KRAS proto-onco, GTPase (KRAS), Felis catus

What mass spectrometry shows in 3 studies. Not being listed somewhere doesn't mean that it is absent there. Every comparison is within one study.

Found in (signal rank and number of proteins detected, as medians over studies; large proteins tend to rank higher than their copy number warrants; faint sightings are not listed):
- oocytes — rank 1100 of 3200 (1 study)
- blood serum — rank 820 of 1600 (1 study)
- renal cortex — rank 1600 of 2600 (1 study)